**Usp1, Ubiquitin carboxyl-terminal hydrolase 1 in Mus musculus**

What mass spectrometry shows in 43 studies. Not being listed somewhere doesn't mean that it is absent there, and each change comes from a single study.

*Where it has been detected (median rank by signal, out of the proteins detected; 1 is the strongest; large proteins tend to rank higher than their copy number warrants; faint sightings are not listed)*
ML-1 cells [rank 2700 of 7000 (1 study)]
B16-F10 cells [rank 2800 of 7400 (1 study)]
B cells [rank 3100 of 7500 (1 study)]
bone marrow inflammatory monocytes [rank 3000 of 6700 (1 study)]
blood progenitor cells [rank 3400 of 8300 (1 study)]
activated CD4+ T cells [rank 2700 of 4600 (2 studies, 2100 to 3200)]
pancreatic epithelial cells [rank 3000 of 5400 (1 study)]
embryo head [rank 3600 of 7400 (1 study)]
E0771 cells [rank 3300 of 6000 (1 study)]
CD8+ T cells [rank 3900 of 6800 (3 studies, 2800 to 5100)]
embryonic stem cells [rank 3600 of 5700 (9 studies, middle half 3000 to 3900)]
IMG microglial cells [rank 4300 of 8100 (1 study)]
round spermatids [rank 4100 of 7000 (1 study)]
embryonic fibroblasts [rank 4600 of 8400 (2 studies, 3800 to 5300)]
MutuDC cells [rank 4100 of 6400 (1 study)]
Ba/F3 cells [rank 3900 of 5700 (1 study)]
Th2 cells [rank 4500 of 7200 (2 studies, 4200 to 4800)]
spermatogonia [rank 4800 of 7300 (1 study)]
anterior presomitic mesoderm [rank 4900 of 7500 (1 study)]
somites [rank 4900 of 7500 (1 study)]
posterior presomitic mesoderm [rank 5100 of 7400 (1 study)]

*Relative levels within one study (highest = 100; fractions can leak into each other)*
fractions of neural stem cells: nucleus 100, whole 44, cytosol 27

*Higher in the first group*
primary B cells from mouse lymph nodes; activated vs naive: quantified only in Activated control (n=3)
CD19+ B cells sorted from lymph nodes of adult C57BL/6 mice; LPS and IL-4 (24 h) vs naive: quantified only in LPS + IL-4 (n=3)
B cells purified from lymph nodes of adult C57BL/6 mice; anti-CD40 (40 h) vs naive: quantified only in CD40 (n=3)
B cells purified from lymph nodes of adult C57BL/6 mice; anti-CD40 + IL-4 (40 h) vs naive: quantified only in CD40 + IL-4 (n=3)
B cells purified from lymph nodes of adult C57BL/6 mice; anti-IgM (40 h) vs naive: quantified only in IgM (n=3)
B cells purified from lymph nodes of adult C57BL/6 mice; anti-IgM + anti-CD40 (40 h) vs naive: quantified only in IgM + CD40 (n=3); this study has 2 more such comparisons
activated OT-1 CD8 T cells expanded in culture from mouse lymph nodes, fixed and sorted by cell cycle phase; late G1 (high phospho-Rb) vs G0/early G1 (low phospho-Rb): 2.1× (n=3)
CD8+ T cells from wild-type mice; CD3/CD28 stimulation for 48 h vs not stimulated, Foxk1 knockout: 4.9× (n=4)
mouse embryonic stem cells (E14TG2a) differentiated towards epiblast-like cells; 24 h of epiblast-like cell induction vs untreated: 1.9× (n=4)
mouse E14Tg2a embryonic stem cells; serum/LIF steady state vs 2iL ground state: 1.7× (n=3)
mouse E14Tg2a embryonic stem cells; 2iL to serum/LIF for 1 day vs 2iL: 2.6× (n=3)
mouse MH22a hepatoma cells; tirapazamine-resistant subline (kept in 5 µM tirapazamine) vs parental line: 1.3× (n=3)

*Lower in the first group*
splenic B cells from Cd23-cre mice activated for 24 h on CD40L-expressing feeder cells with IL-4; Eif4a1 knockout vs wild type: 3× (n=3)
splenic follicular B cells from mice, sorted and activated in culture with anti-IgM and IL-4 for 24 h; Myc knockout vs control: 2× (n=3)
primary B cells from mouse lymph nodes; MYCi361 vs untreated, both activated: 6.3× (n=3)
splenic CD23+ B cells from mice, purified and stimulated in vitro; TLR9 ligand added vs none, in wild-type B cells stimulated with anti-IgM and anti-CD40: 1.6× (n=4)
splenic CD23+ B cells from mice, purified and stimulated in vitro; TLR9 ligand added vs none, in Rock1 knockout B cells stimulated with anti-IgM and anti-CD40: 1.8× (n=4)
subcellular fractions of mouse Ba/F3 cells expressing FLT3-ITD in the juxtamembrane domain; midostaurin (100 nM, 24 h) vs untreated: 5.9× (n=3)
in vitro activated cytotoxic T lymphocytes from mouse, maintained in IL-2; cycloheximide vs none, during 4.5 h anti-CD3 restimulation, wild type: 2.3× (n=4)
in vitro activated cytotoxic T lymphocytes from mouse, maintained in IL-2; cycloheximide vs none, during 4.5 h anti-CD3 restimulation, Usp30 knockout: 2.3× (n=4)
mouse embryonic fibroblasts with wild-type eIF2α (S/S); 200 nM halofuginone (5 h) vs untreated, in eIF2α S/S cells: 1.9× (n=2)
mouse embryonic fibroblasts with non-phosphorylatable eIF2α (S51A, A/A); 200 nM halofuginone (5 h) vs untreated, in eIF2α A/A cells: 1.7× (n=2)
chromatin purified by SPACE from 46C mouse embryonic stem cells; 2i + LIF medium vs serum + LIF medium: 1.8× (n=2)
mouse EPP2 pancreatic cancer cells with doxycycline-induced Cas9; Ctu1 knockout vs control, both with 50 nM rapamycin: 1.9× (n=5)
mouse EPP2 pancreatic cancer cells with doxycycline-induced Cas9; Elp3 knockout vs control, both with 50 nM rapamycin: 1.8× (n=5)
mouse EPP2 pancreatic cancer cells with doxycycline-induced Cas9; 50 nM rapamycin (40 h) vs DMSO in Ctu1 knockout cells: 1.9× (n=5)
mouse EPP2 pancreatic cancer cells with doxycycline-induced Cas9; 50 nM rapamycin (40 h) vs DMSO in Elp3 knockout cells: 1.5× (n=5)
MutuDC dendritic cell line from mouse; CpG vs mock: 2.3× (n=3)
sorted male germ cells from mouse testis; zygotene vs leptotene spermatocytes: 6.5× (n=3)
sorted male germ cells from mouse testis; early diplotene vs late pachytene spermatocytes: 1.6× (n=3)
spleen of C57BL/6J mice; 4 weeks vs 1 week of age: 2.1× (n=10)
spleen of C57BL/6J mice; 8 weeks vs 4 weeks of age: 1.8× (n=10)

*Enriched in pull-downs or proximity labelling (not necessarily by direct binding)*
streptavidin pull-downs of biotinylated proteins from S-phase synchronized mouse NIH3T3 cells; POLE3-TurboID pull-down vs control: quantified only in POLE3 (n=2)

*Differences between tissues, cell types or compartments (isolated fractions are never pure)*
mouse neural stem cells; nucleus vs whole cell input: 2.2× higher (n=4)
mouse neural stem cells; nucleus vs cytosol: 3.6× higher (n=4)

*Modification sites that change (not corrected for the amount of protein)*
S66 phosphorylation (Q8BJQ2): mouse Ba/F3 pro-B cells expressing JAK2; JAK2 V617F vs wild-type JAK2, both untreated: 1.7× higher (n=4)